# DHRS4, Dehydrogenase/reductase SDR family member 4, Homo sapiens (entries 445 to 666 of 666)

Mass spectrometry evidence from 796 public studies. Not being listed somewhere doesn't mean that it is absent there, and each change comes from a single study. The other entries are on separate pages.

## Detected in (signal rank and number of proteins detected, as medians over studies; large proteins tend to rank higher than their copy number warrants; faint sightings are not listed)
• patient-derived glioblastoma cells  rank 2800 of 4100 (1 study)
• MOLM-13 cells  rank 3400 of 5800 (3 studies, 1500 to 4300)
• umbilical vein endothelial cells  rank 3400 of 5900 (3 studies, 950 to 3500)
• BE(2)-C cells  rank 3900 of 7400 (1 study)
• LGG275 astrocytoma cells  rank 3300 of 5300 (1 study)
• pancreatic cancer cells  rank 3500 of 6300 (3 studies, 1500 to 4800)
• RKO cells  rank 3600 of 6500 (2 studies, 3300 to 3900)
• UM-UC-3 cells  rank 3200 of 5200 (1 study)
• colorectal cancer organoids  rank 3600 of 6300 (2 studies, 3500 to 3700)
• T cells  rank 3200 of 5100 (3 studies, 2200 to 3400)
• A549 cells (Homo sapiens with Simian adenovirus Y25 with Severe acute respiratory syndrome coronavirus 2)  rank 3600 of 6400 (1 study)
• T-REx-293 cells  rank 3900 of 7100 (2 studies, 3500 to 4300)
• pluripotent stem cells  rank 3500 of 5600 (1 study)
• OV81.2 cells  rank 3900 of 7200 (1 study)
• KM12 cells  rank 3800 of 6700 (1 study)
• LS174T cells  rank 3600 of 6000 (1 study)
• NALM-6 cells  rank 4300 of 8100 (1 study)
• A-498 cells  rank 4100 of 7400 (1 study)
• SH-SY5Y cells  rank 4300 of 8100 (8 studies, middle half 3300 to 4600)
• Caco-2 cells (Homo sapiens with Severe acute respiratory syndrome coronavirus 2)  rank 3400 of 5200 (3 studies, 2500 to 4000)
• U937 cells  rank 3900 of 6800 (2 studies, 3100 to 4800)
• 1BR3-hTERT cells  rank 4100 of 7400 (1 study)
• blood neutrophils  rank 3300 of 4800 (2 studies, 3100 to 3500)
• Ewing sarcoma xenograft tumors (Homo sapiens with Mus musculus)  rank 3600 of 5600 (1 study)
• H460 cells  rank 3900 of 6500 (1 study)
• Burkitt lymphoma tumor  rank 3400 of 4900 (1 study)
• OECM-1 cells  rank 3900 of 6700 (1 study)
• OCI-Ly1 cells  rank 4300 of 7900 (1 study)
• iPSC-derived neural cells  rank 4400 of 8300 (1 study)
• NCI-H929 cells  rank 4500 of 8500 (1 study)
• GAMG cells  rank 4000 of 6600 (1 study)
• OE33 cells  rank 3600 of 5500 (1 study)
• testis  rank 3700 of 5700 (1 study)
• 2-cell embryo  rank 3900 of 6100 (1 study)
• HPAC cells  rank 3900 of 6100 (1 study)
• TIG-3 cells  rank 4100 of 6700 (1 study)
• ovarian clear cell carcinoma cells  rank 4000 of 6100 (1 study)
• LPS141 cells  rank 4200 of 6600 (1 study)
• placenta barrier model  rank 4300 of 7000 (1 study)
• hTERT RPE-1 cells  rank 4500 of 7800 (2 studies, 4200 to 4800)
• OCI-AML2 cells  rank 4000 of 6100 (1 study)
• EOL-1 cells  rank 4000 of 5900 (1 study)
• neural stem cells  rank 4800 of 8400 (2 studies, 3000 to 6600)
• hESC-derived organoids  rank 4400 of 7200 (1 study)
• KG-1 cells  rank 4100 of 6000 (1 study)
• HMy2.C1R cells  rank 4700 of 7700 (1 study)
• Flp-In 293 cells  rank 4700 of 7700 (1 study)
• MelJuSo cells  rank 4400 of 6700 (1 study)
• dermal microvascular endothelial cells  rank 4300 of 6500 (1 study)
• JJN-3 cells  rank 5000 of 8400 (1 study)
• RC-K8 cells  rank 5000 of 7800 (1 study)
• LM2 cells  rank 5000 of 7400 (1 study)
• fibroblasts (Homo sapiens with Murine respirovirus)  rank 5100 of 7300 (1 study)
• iPSC-derived dopaminergic neurons  rank 5700 of 8800 (1 study)
• medulloblastoma  rank 5700 of 8200 (1 study)
• medulloblastoma tumor  rank 5700 of 8300 (1 study)
• MAST109 cells  rank 6100 of 8700 (1 study)

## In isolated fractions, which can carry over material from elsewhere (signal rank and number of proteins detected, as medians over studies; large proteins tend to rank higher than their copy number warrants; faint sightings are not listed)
• IMR-90 cells, insoluble fraction  rank 120 of 7300 (1 study)
• liver, mitochondria  rank 120 of 480 (1 study)
• IMR-90 cells, soluble fraction  rank 580 of 7100 (1 study)
• liver, low-speed pellet  rank 480 of 3600 (1 study)
• U2OS cells, mitochondria-enriched membranes  rank 500 of 3900 (1 study)
• MCF7 cells, membrane and organelle fraction  rank 350 of 1800 (1 study)
• fibroblasts, mitochondria  rank 430 of 2300 (1 study)
• U2OS cells, mitochondrial membranes  rank 540 of 3600 (1 study)
• HEK293 cells, mitochondria  rank 670 of 4400 (4 studies, 190 to 1600)
• HEK293T cells, mitochondria  rank 610 of 2800 (2 studies, 530 to 690)
• glomerulus, cellular fraction  rank 570 of 2300 (1 study)
• fibroblasts, mitochondria-enriched membranes  rank 760 of 3100 (1 study)
• induced pluripotent stem cells, mitochondria-enriched membranes  rank 800 of 3300 (1 study)
• N/TERT keratinocytes, cell surface  rank 740 of 2800 (1 study)
• HEK293F cells, microsomes  rank 870 of 3500 (1 study)
• HEK293T cells, REEP5-positive ER membrane vesicles  rank 920 of 3700 (1 study)
• engineered vascular tissue, ECM-enriched extract (guanidine)  rank 1400 of 7800 (1 study)
• PC-3 cells, membranes  rank 1100 of 4600 (1 study)
• glioblastoma cells, mitochondria-associated membranes  rank 1500 of 7500 (1 study)
• engineered vascular tissue, soluble extract  rank 1800 of 8100 (1 study)
• foreskin fibroblasts, cytoplasm  rank 1700 of 5900 (1 study)
• HEK293T cells, microsomes  rank 1800 of 6400 (1 study)

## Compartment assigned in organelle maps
• peroxisome  U2OS cells, MRC-5 cells, fibroblasts, SGBS adipocytes, THP-1 cells, iNeurons, iPSC-CMs, CFBE41o- cells

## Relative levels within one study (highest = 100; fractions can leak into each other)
• MCF7 cells 100, LCC2 cells 82, HCC70 cells 71, SK-BR-3 cells 68, down to HCC1187 cells 29
• MCF7 cells 100, HCC1419 cells 61, CAL-51 cells 49, HCC1143 cells 47, down to BT-20 cells 29
• HCC1937 cells 100, MDA-MB-453 cells 83, SUM185PE cells 81, HCC2157 cells 68, down to HCC1599 cells 42
• hepatocytes 100, Kupffer cells 37, hepatic stellate cells 7, liver sinusoidal endothelial cells 3
• foreskin fibroblasts 100, induced pluripotent stem cells 46, embryoid bodies 43
• induced pluripotent stem cells 100, HT-29 cells 81, RKO cells 55
• foreskin fibroblasts 100, embryonic stem cells 56, embryoid bodies 54
• foreskin fibroblasts 100, embryonic stem cells 62, embryoid bodies 54
• RS4;11 cells 100, SD-1 cells 65, ML-2 cells 55, Kasumi-1 cells 52, down to PLB-985 cells 8
• RPMI-7951 cells 100, SH-4 cells 89, SK-MEL-3 cells 78, G-361 cells 71, down to SK-MEL-1 cells 17
• TT cells 100, COR-L24 cells 40, SU.86.86 cells 40, KYSE-270 cells 38
• Jurkat cells 100, CAL-33 cells 61, HEK293T cells 50, SK-N-AS cells 46
• HepG2 cells 100, SNU-387 cells 55, Huh7 cells 50, SNU-182 cells 47, down to Hep3B cells 6
• NCI-H2030 cells 100, MCF7 cells 63, NCI-H1975 cells 35, BLM cells 27, down to SK-MEL-147 cells 12
• SW1990 cells 100, AsPC-1 cells 91, MIA PaCa-2 cells 67, HPAC cells 49, down to Panc 10.05 cells 4
• LNCaP cells 100, Jurkat cells 59, HepG2 cells 35, MCF7 cells 33, down to K562 cells 5
• HepG2 cells 100, SNU-387 cells 54, Huh7 cells 50, SNU-182 cells 46, down to Hep3B cells 6
• GIN8 cells 100, astrocytes 74, GIN28 cells 64, GIN31 cells 48
• NIH:OVCAR-3 cells 100, JHOC-5 cells 79, KURAMOCHI cells 68, SK-OV-3 cells 68, down to OVSAHO cells 28
• MCF10A cells 100, MDA-MB-231 cells 39, BT-549 cells 1
• terminal ileum 100, proximal colon 35, distal colon 32
• fractions of HEK293T cells: REEP5-positive ER membrane vesicles 100, microsomes 58, whole 27
• fractions of HEK293T cells: SEC61b-positive ER membrane vesicles 100, microsomes 57, whole 31
• fractions of MDA-MB-231 cells: motile vesicles 100, blebbisomes 43, large extracellular vesicles 34, small extracellular vesicles 11

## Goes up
• 6 Gy irradiation (48 h) vs untreated, in PBRM1 knockout cells [human 1BR3-hTERT immortalized fibroblasts]: 1.5-fold (n=2)
• 22Rv1 prostate cancer cells vs benign RWPE-1 cells, both in MEM [human 22Rv1 prostate cancer cells vs human RWPE-1 benign prostate epithelial cells]: 1.8-fold (n=3)
• HIV-1 and SARS-CoV-2 co-infection vs mock [primary human brain astrocytes cultured from healthy cortical tissue]: 1.3-fold (n=3)
• 30 days of differentiation vs undifferentiated stem cells [human neocortex-derived neuroepithelial stem cell cultures]: 1.6-fold (n=3)
• 60 days of differentiation vs undifferentiated stem cells [human neocortex-derived neuroepithelial stem cell cultures]: 2.3-fold (n=3)
• 90 days of differentiation vs undifferentiated stem cells [human neocortex-derived neuroepithelial stem cell cultures]: 2.4-fold (n=3)
• 120 days of differentiation vs undifferentiated stem cells [human neocortex-derived neuroepithelial stem cell cultures]: 2-fold (n=2)
• rosiglitazone vs solvent control [adipocytes differentiated in culture from stromal vascular fraction cells of human subcutaneous adipose tissue]: 2.6-fold (n=7)
• Q-VD-OPh vs DMSO vehicle [normal human epidermal keratinocytes cultured from neonatal foreskin]: quantified only in Q-VD-OPh (n=3)
• doxycycline-induced EWSR1-FLI1 knockdown vs untreated [human EW-22 Ewing sarcoma cells with doxycycline-inducible EWSR1-FLI1 shRNA]: 1.8-fold (n=3)
• doxycycline-induced EWSR1-FLI1 knockdown vs untreated [human EW-7 Ewing sarcoma cells with doxycycline-inducible EWSR1-FLI1 shRNA]: 1.7-fold (n=3)
• cerebral amyloid angiopathy vs non-demented controls (Braak 0-3) [frontal cortex tissue homogenates from human donors]: 1.5-fold (n=5)
• Tim8b knockout vs wild type, both untreated [human HEK293 cells]: 1.6-fold (n=3)
• MG132 vs DMSO in cysteine-free medium [human HEK293T cells]: 2.1-fold (n=4)
• HCMV infection (48 h) vs mock, in ZAP knockout cells [human HFF-1 foreskin fibroblasts]: 1.5-fold (n=4)
• venetoclax-azacitidine resistant subline vs parental [human HL-60 acute myeloid leukemia cells]: 1.8-fold (n=4)
• narciclasine (24 h) vs DMSO [human HMC3 microglial cells]: 1.7-fold (n=3)
• Torin2 (24 h) vs DMSO [human HMC3 microglial cells]: 1.7-fold (n=3)
• PHD2 and GSTP1 double knockout vs control [human HT29 colorectal cancer cells]: 1.8-fold (n=3)
• Inflachromene (5 days) vs untreated [proliferative early-passage human IMR90 lung fibroblasts]: 1.8-fold (n=3)
• serum starvation (0.01% FBS, 1 day) vs complete medium [proliferative early-passage human IMR90 lung fibroblasts]: 2-fold (n=3)
• day 10 vs day 0 of neuronal differentiation [H9 human embryonic stem cells differentiating into induced neurons by NGN2 induction]: 1.3-fold (n=2)
• ATG12 knockout vs wild type [day-12 induced neurons derived from human H9 embryonic stem cells]: 1.6-fold (n=3)
• ATG12 knockout vs wild type [human H9 embryonic stem cell-derived induced neurons at day 20 of differentiation]: 1.4-fold (n=4)
• aneurysm tissue without thrombus vs control aorta [infrarenal abdominal aorta tissue from human adults]: 1.9-fold (n=5)
• day 17 of differentiation vs day 0 [human induced pluripotent stem cells differentiated into keratinocytes in culture]: 1.5-fold (n=5)
• day 5 vs day 3 of doxycycline-induced NGN3 differentiation [human NGN3-inducible iPSC-derived neurons (NGN3m line) differentiated in culture]: quantified only in Day 5 (n=3)
• day 7 of differentiation vs day 0 iPSCs [human Ff-I01 iPSCs differentiated into hepatocyte-like cells in 2D culture]: 1.8-fold (n=3)
• day 13 of differentiation vs day 0 iPSCs [human Ff-I01 iPSCs differentiated into hepatocyte-like cells in 2D culture]: 1.8-fold (n=3)
• day 17 of differentiation vs day 0 iPSCs [human Ff-I01 iPSCs differentiated into hepatocyte-like cells in 2D culture]: 2.9-fold (n=2)
• day 21 of differentiation vs day 0 iPSCs [human Ff-I01 iPSCs differentiated into hepatocyte-like cells in 2D culture]: 2.3-fold (n=3)
• CDS2 knockout vs control sgRNA [human K562 leukemia cells]: 1.5-fold (n=4)
• hepatocellular carcinoma vs intrahepatic cholangiocarcinoma on normal liver [fresh-frozen tumour tissue from patients with liver or bile duct cancers]: 6.4-fold (n=6)
• LNCaP prostate cancer cells vs benign RWPE-1 cells, both in MEM [human LNCaP prostate cancer cells vs human RWPE-1 benign prostate epithelial cells]: 2.2-fold (n=3)
• M1 macrophages vs monocytes [monocyte-derived myeloid cells from healthy human blood donors vs monocytes from healthy human blood donors]: 2-fold (n=3)
• co-culture with neural progenitor cells vs spheroids alone [human MCF-7 breast cancer cells FACS-sorted from 3D spheroids]: 1.3-fold (n=4)
• palbociclib (7 days) vs DMSO, in serum-containing medium [human MDA-MB-231 breast cancer cells]: 1.7-fold (n=2)
• palbociclib (7 days) vs DMSO, serum-free medium for the last 24 h [human MDA-MB-231 breast cancer cells]: 1.6-fold (n=3)
• radioresistant vs parental (radiosensitive) [human MDA-MB-231 triple-negative breast cancer cells]: 2-fold (n=3)
• doxycycline-induced CDS2 knockout vs DMSO vehicle [human MP41 uveal melanoma cells expressing Cas9 with a doxycycline-inducible CDS2 sgRNA]: 1.4-fold (n=3)
• IGF1 supplementation vs none, day 3 of differentiation [primary human myotubes differentiated in culture from skeletal muscle myoblasts in serum-free medium]: 1.7-fold (n=4)
• day 10 vs day 1 of differentiation, without IGF1 [primary human myotubes differentiated in culture from skeletal muscle myoblasts in serum-free medium]: 3.3-fold (n=4)
• day 10 vs day 1 of differentiation, with IGF1 [primary human myotubes differentiated in culture from skeletal muscle myoblasts in serum-free medium]: 4.4-fold (n=4)
• doxycycline-induced CDS2 knockout vs DMSO vehicle [human OMM2.5 uveal melanoma cells expressing Cas9 with a doxycycline-inducible CDS2 sgRNA]: 1.5-fold (n=3)
• RMC-7977 (168 h) vs DMSO [human PANC-1 pancreatic cancer cells]: 1.7-fold (n=3)
• sotorasib (3 days) vs DMSO [human pancreatic ductal adenocarcinoma cells]: 1.9-fold (n=3)
• sotorasib (5 days) vs DMSO [human pancreatic ductal adenocarcinoma cells]: 1.7-fold (n=3)
• day 59 duct-like organoids vs day 13 pancreatic progenitors [pancreatic cells differentiated in vitro from human embryonic stem cell line HUES8]: 2.5-fold (n=3)
• 5 uM brequinar (24 h) vs DMSO [human PaTu-8988T pancreatic cancer cells]: 1.5-fold (n=3)
• day 8 vs day 0 of neuronal induction, 2D culture [human ReNcell neural stem cells differentiated into neurons]: 1.8-fold (n=2)
• day 18 vs day 0 of neuronal induction, 2D culture [human ReNcell neural stem cells differentiated into neurons]: 1.9-fold (n=2)
• day 8 vs day 0 of neuronal induction, 3D culture [human ReNcell neural stem cells differentiated into neurons]: 1.4-fold (n=2)
• day 18 vs day 0 of neuronal induction, 3D culture [human ReNcell neural stem cells differentiated into neurons]: 1.8-fold (n=2)
• FT671 vs DMSO, undifferentiated [human SH-SY5Y neuroblastoma cells]: 1.8-fold (n=3)
• retinoic acid in 10% FBS for 6 days vs undifferentiated [human SH-SY5Y neuroblastoma cells]: 2.2-fold (n=3)
• differentiation for 10 days vs undifferentiated, wild type [human SH-SY5Y neuroblastoma cells]: 2.8-fold (n=3)
• MPP8 knockout vs non-targeting control [human SK-N-BE2 neuroblastoma cells expressing Cas9]: quantified only in MPP8 knockout (n=3)
• MVA infection (12 h) vs mock-infected (12 h) [PMA-differentiated human THP-1 macrophages]: 1.4-fold (n=2)
• PMA-differentiated M0 macrophages vs undifferentiated THP-1 monocytes [PMA-differentiated human THP-1 macrophages vs human THP-1 cells]: 2.6-fold (n=3)
• DON vs untreated [human U1 promonocytic cells latently infected with HIV-1]: 1.3-fold (n=3)
• DON vs untreated [human U937 promonocytic cells]: 1.4-fold (n=3)

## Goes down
• BT-549 triple-negative breast cancer cells vs non-tumorigenic MCF-10A cells [human BT-549 breast cancer cells vs human MCF-10A breast epithelial cells]: 24-fold (n=9)
• 3D culture vs 2D culture [human C3A hepatocellular carcinoma cells]: 1.7-fold (n=3)
• hESC-macrophage engraftment vs no macrophages, day 14 [engineered cardiac microtissues from human embryonic stem cell-derived cardiomyocytes and fibroblasts]: 2-fold (n=9)
• colorectal adenocarcinoma vs matched benign colonic mucosa [colorectal adenocarcinoma tissue of colorectal cancer patients vs colonic mucosa of colorectal cancer patients]: 1.5-fold (n=15)
• FBL knockdown vs scrambled control, 48 h [cultured human cells]: 1.4-fold (n=3)
• 14 days of differentiation (PBS) vs undifferentiated [human neural stem cells differentiated in culture for 14 days vs human neural stem cells in culture]: 1.6-fold (n=3)
• neoplastic parenchyma vs histologically healthy acinar parenchyma [microdissected parenchymal regions of pancreas from pancreatic ductal adenocarcinoma patients]: 2.2-fold (n=9)
• 5 µM FRB44 vs untreated [patient-derived GNS166 glioma stem cells cultured as adherent neural stem cell cultures]: 1.8-fold (n=4)
• 5 µM FRB56 vs untreated [patient-derived GNS166 glioma stem cells cultured as adherent neural stem cell cultures]: 1.7-fold (n=4)
• BRG1 knockout after 8 months vs early time point [human HCT116 colorectal cancer cells]: 1.5-fold (n=2)
• GTPBP8 knockout vs wild type [mitochondria isolated from human HEK293 cells]: 2.4-fold (n=3)
• ATPAF1, ATPAF2 and FMC1 triple knockout vs wild type [mitoplasts from human HEK293 cells]: 1.6-fold (n=2)
• HNF4A DNA-binding domain deletion vs wild type, at day 16 [immature hepatocytes (day 16 of differentiation) derived from human embryonic stem cells]: 1.7-fold (n=4)
• iPSC 201B7 vs parental dermal fibroblasts [human induced pluripotent stem cells 201B7 vs human dermal fibroblasts HDF1388 in culture]: 1.5-fold (n=3)
• day 7 of neuronal differentiation vs undifferentiated iPSCs [human KOLF2.1J iPSCs differentiated into neurons in culture]: 1.6-fold (n=5)
• day 10 of neuronal differentiation vs undifferentiated iPSCs [human KOLF2.1J iPSCs differentiated into neurons in culture]: 1.7-fold (n=5)
• day 14 of neuronal differentiation vs undifferentiated iPSCs [human KOLF2.1J iPSCs differentiated into neurons in culture]: 1.8-fold (n=5)
• day 21 of neuronal differentiation vs undifferentiated iPSCs [human KOLF2.1J iPSCs differentiated into neurons in culture]: 4-fold (n=5)
• day 3 vs day 0 of doxycycline-induced NGN3 differentiation [human NGN3-inducible iPSC-derived neurons (NGN3m line) differentiated in culture]: quantified only in Day 0 (n=3)
• day 4 of differentiation vs day 0 iPSCs [human Ff-I01 iPSCs differentiated into hepatocyte-like cells in 2D culture]: 1.5-fold (n=2)
• erdafitinib-resistant vs parental [human JMSU1 bladder cancer cells]: 2.2-fold (n=3)
• diabetic kidney disease vs non-diseased kidney [formalin-fixed paraffin-embedded kidney explant tissue from humans]: 1.9-fold (n=5)
• 100 nM CG-428 (2 h) vs DMSO [human KM-12 colorectal cancer cells]: 1.6-fold (n=3)
• hepatocellular carcinoma tumor vs adjacent non-tumor tissue [liver tissue from patients with hepatocellular carcinoma]: 3.8-fold (n=124)
• hepatocellular carcinoma tumor vs matched adjacent non-tumor tissue [liver tissue of hepatocellular carcinoma patients]: 2.9-fold (n=8)
• lymphocyte-rich hepatocellular carcinoma vs adjacent normal tissue [formalin-fixed paraffin-embedded liver tissue from patients with hepatocellular carcinoma]: 2.7-fold (n=13)
• tamoxifen-resistant (TAMR) vs parental, both serum-starved and unstimulated [human MCF7 breast cancer cells]: 1.5-fold (n=3)
• tamoxifen-resistant (TAMR) cells with 4-hydroxytamoxifen vs parental cells in normal medium [human MCF7 breast cancer cells]: 1.6-fold (n=3)
• pancreatic ductal adenocarcinoma vs normal [formalin-fixed paraffin-embedded pancreas tissue from people]: 2.4-fold (n=9)
• long-term zinc treatment vs untreated [human PC-3 prostate cancer cells]: 1.6-fold (n=3)
• JNJ-64619178 plus indisulam (96 h) vs DMSO [human PSN1 pancreatic cancer cells]: 1.7-fold (n=8)

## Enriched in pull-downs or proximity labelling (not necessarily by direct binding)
• FLAG-AK2 pull-down vs empty vector pull-down, both SDA crosslinked in cells [anti-FLAG pull-downs from human 293 cells transfected with FLAG-AK2 vs anti-FLAG pull-downs from human 293 cells transfected with empty vector]: 2.4-fold (n=3)
• TRIM24 pull-down vs IgG [RIME pull-downs from human MCF-7 cells]: 2.7-fold (n=4)
• StcE E447D pull-down vs unenriched lysate [StcE E447D mucin pull-downs from human OVCAR-3 ovarian cancer cell lysate vs human OVCAR-3 ovarian cancer cell lysate]: 20-fold (n=3)

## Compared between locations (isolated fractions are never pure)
• immune-enriched vs tumor-enriched cellular neighborhood [archival FFPE triple-negative breast cancer tissue, laser-microdissected cellular neighborhoods]: 1.9-fold higher (n=4)
• membrane/organelle fraction vs cytosol, resting cells [Homo sapiens CD4+ T cells]: 3.4-fold higher (n=3)
• isolated cerebral vessels vs bulk cortical tissue [cortical brain tissue of healthy adult humans]: 4.5-fold higher (n=4)
• cultured fibroblasts vs cultured keratinocytes [Homo sapiens]: 2.6-fold lower (n=5)
• epithelium overlying fibroblastic foci vs IPF alveoli [laser-capture microdissected formalin-fixed lung tissue from humans]: 11-fold lower (n=11)
• fibroblastic foci vs IPF alveoli [laser-capture microdissected formalin-fixed lung tissue from humans]: 45-fold lower (n=12)
• fibroblasts vs iPSCs [Homo sapiens]: 2.1-fold higher (n=3)
• foreskin fibroblasts vs H9 embryonic stem cells [Homo sapiens]: 1.8-fold higher (n=3)
• foreskin fibroblasts vs HS980 embryonic stem cells [Homo sapiens]: 1.6-fold higher (n=3)
• HBMEC/ciB vs hCMEC/D3 plasma membrane [Homo sapiens plasma membrane]: 1.8-fold lower (n=3)
• immortalized HCMEC/D3 cells vs primary HBMVEC [Homo sapiens]: 1.7-fold higher (n=3)
• microsomes vs cell lysate [human HEK293T cells expressing cleavable epitope-tagged REEP5]: 2-fold higher (n=3)
• microsomes vs cell lysate [human HEK293T cells expressing cleavable epitope-tagged SEC61b]: 1.7-fold higher (n=3)
• hepatic stellate cells vs hepatocytes [Homo sapiens]: 11-fold lower (n=3)
• HepG2 cells vs PH5CH hepatocytes [Homo sapiens]: 15-fold higher (n=3)
• HLE cells vs PH5CH hepatocytes [Homo sapiens]: 5.9-fold higher (n=3)
• hiPS cells vs HEK293 cells, both carrying inducible KRAB-dCas9 [Homo sapiens]: 3.5-fold lower (n=3)
• KURAMOCHI vs OVSAHO cells [Homo sapiens]: 2.3-fold higher (n=6)
• liver sinusoidal endothelial cells vs hepatocytes [Homo sapiens]: 30-fold lower (n=3)
• MoVes vs small EVs [extracellular vesicles from human MDA-MB-231 breast cancer cells]: 9.3-fold higher (n=3)
• ductal organoids vs exocrine tissue [Homo sapiens]: 5.8-fold higher (n=2)
• RKO cells vs iPSCs [Homo sapiens]: 1.8-fold lower (n=3)
• SCC-25 cells vs HSC-6 cells [Homo sapiens]: 4.4-fold higher (n=3)